== Get3 – ATPase Get3 in Rattus norvegicus ==

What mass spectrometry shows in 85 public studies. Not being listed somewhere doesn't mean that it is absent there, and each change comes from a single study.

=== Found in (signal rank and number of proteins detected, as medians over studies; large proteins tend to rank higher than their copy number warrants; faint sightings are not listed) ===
- spermatids — #390 of 4200 (1 study)
- spermatocytes — #440 of 4300 (1 study)
- oligodendrocyte precursor cells — #430 of 3400 (1 study)
- cerebellar white matter — #530 of 4900 (1 study)
- cerebellum molecular layer — #570 of 5100 (1 study)
- trigeminal ganglion — #580 of 4800 (1 study)
- Sertoli cells — #630 of 4400 (1 study)
- cortical neurons — #580 of 3300 (2 studies, 340 to 830)
- testis — #670 of 4400 (2 studies, 660 to 670)
- INS-1 832/13 cells — #580 of 3200 (1 study)
- NR8383 cells — #800 of 6000 (1 study)
- PC12 cells — #660 of 3700 (2 studies, 550 to 780)
- RCS cells — #660 of 3400 (1 study)
- nucleus accumbens — #960 of 5900 (2 studies, 520 to 1400)
- INS-1E cells — #1000 of 6300 (2 studies, 950 to 1100)
- kidney — #1000 of 6200 (4 studies, 880 to 1100)
- INS-1 cells — #950 of 5000 (1 study)
- lung — #1200 of 7600 (2 studies, 1100 to 1300)
- medial amygdala — #920 of 4500 (1 study)
- heart primordium — #1200 of 7200 (1 study)
- kidney tubules — #1100 of 5900 (1 study)
- bone marrow mesenchymal stromal cells — #1300 of 7300 (1 study)
- glomerulus — #1200 of 6200 (1 study)
- primitive heart tube — #1300 of 7100 (1 study)
- left atrium — #1200 of 5600 (1 study)
- atrial cardiomyocytes — #1100 of 4400 (1 study)
- spinal cord — #1300 of 6200 (3 studies, 990 to 2500)
- frontal cortex — #1200 of 5800 (2 studies, 630 to 1800)
- right atrium — #1200 of 5700 (1 study)
- left ventricle — #1200 of 5400 (1 study)
- brain — #980 of 3300 (7 studies, 790 to 1300)
- neurointermediate lobe of pituitary — #1500 of 7000 (1 study)
- right ventricle — #1300 of 5300 (1 study)
- skeletal muscle — #1100 of 3400 (1 study)
- astrocytes — #1100 of 3700 (1 study)
- cultured neuronal cells — #1500 of 6300 (1 study)
- neocortex — #1100 of 3300 (1 study)
- submandibular gland — #1400 of 4700 (1 study)
- hippocampus — #1300 of 4400 (9 studies, middle half 1000 to 1400)
- heart — #1100 of 3100 (10 studies, middle half 980 to 1200)
- plantaris muscle — #680 of 1100 (1 study)
- cardiac fibroblasts — #1100 of 2800 (1 study)
- liver — #1400 of 3500 (10 studies, middle half 1100 to 1500)
- ovary — #1100 of 2400 (1 study)
- spinal dorsal horn — #960 of 1700 (1 study)
- prostate — #1500 of 3900 (1 study)
- thymus — #1500 of 3800 (1 study)
- cochlea — #1100 of 2000 (1 study)
- heart left ventricle — #1400 of 3300 (4 studies, 710 to 1600)
- cardiomyocytes — #1600 of 4000 (3 studies, 1000 to 2300)
- medial prefrontal cortex — #1700 of 4500 (1 study)
- lateral septum — #1600 of 3800 (1 study)
- cerebral cortex — #1600 of 3900 (1 study)

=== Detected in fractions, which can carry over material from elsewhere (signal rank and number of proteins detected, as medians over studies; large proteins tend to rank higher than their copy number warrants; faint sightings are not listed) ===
- INS-1E cells, membranes — #700 of 9300 (1 study)
- INS-1E cells, cytoplasm — #870 of 6800 (1 study)
- cultured neurons, membranes — #670 of 2300 (1 study)
- hippocampus, synaptoneurosomes — #1000 of 3800 (1 study)
- liver, microsomes — #1400 of 5400 (1 study)
- frontal cortex, synaptosomes — #2000 of 6700 (1 study)
- INS-1E cells, nucleus — #2600 of 9300 (1 study)

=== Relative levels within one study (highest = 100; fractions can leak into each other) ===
- testis 100, kidney 65, skeletal muscle 52, lung 43
- tumor cell spheroids 100, angiotumoroids 82, microvascular fragment spheroids 43
- fractions of INS-1E cells: membranes 100, cytoplasm 98, whole 68, nucleus 20

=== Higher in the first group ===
- angiotumoroids of primary rat breast tumor cells co-cultured with adipose-derived microvascular fragments in low-attachment culture vs spheroids of rat adipose-derived microvascular fragments grown in low-attachment culture; angiotumoroid (tumor cells plus microvascular fragments) vs microvascular fragment spheroid: 1.9× (n=4)
- membrane-enriched fraction of rat L6 myoblast cell line differentiated into myotubes; 3 days of differentiation vs undifferentiated myoblasts: 1.4× (n=3)
- membrane-enriched fraction of rat L6 myoblast cell line differentiated into myotubes; 7-day myotubes vs undifferentiated myoblasts: 1.4× (n=3)

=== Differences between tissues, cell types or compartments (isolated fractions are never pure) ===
- Rattus norvegicus; brain vs liver: 2.3× higher (n=3)
- femoral bone tissue of rats; defect callus with scaffold vs contralateral bone, diabetic rats, 21 days: 1.6× lower (n=4)
- Rattus norvegicus INS-1E cells; nucleus vs total lysate: 3.6× lower (n=3)
- Rattus norvegicus; kidney vs liver: 1.5× higher (n=3)
- Rattus norvegicus; lung vs kidney: 1.6× lower (n=4)
- Rattus norvegicus; testis vs kidney: 1.6× higher (n=4)
- Rattus norvegicus; testis vs liver: 2.5× higher (n=3)